## Arabidopsis thaliana ARID6, AT-rich interactive domain-containing protein 6

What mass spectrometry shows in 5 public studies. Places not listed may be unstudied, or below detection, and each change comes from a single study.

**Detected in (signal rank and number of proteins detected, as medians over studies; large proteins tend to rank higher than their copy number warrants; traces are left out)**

seedling: rank 3900 of 6800 (1 study)
seed: rank 4300 of 7800 (1 study)

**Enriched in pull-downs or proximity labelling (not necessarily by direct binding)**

anti-GFP pull-downs from nuclei-enriched extracts of leaves of transgenic Arabidopsis thaliana plants; TRB1-GFP pull-down vs EDS1-GFP background control: 7.7-fold (n=3)
anti-GFP pull-downs from nuclei-enriched extracts of leaves of transgenic Arabidopsis thaliana plants; TRB3-GFP pull-down vs EDS1-GFP background control: 4.1-fold (n=3)
biotin-labelled streptavidin pull-downs from transgenic Arabidopsis thaliana seedlings expressing nuclear TurboID-YFP; histone H2B-TurboID pull-down vs nuclear TurboID-YFP control: 2.5-fold (n=3)
GFP-trap pull-downs from nuclei of Arabidopsis thaliana shoot tissue; AP1 pull-down vs YFP alone: 2.9-fold (n=3)
GFP-trap pull-downs from nuclei of Arabidopsis thaliana shoot tissue; CHR4 pull-down vs YFP alone: 5.2-fold (n=3)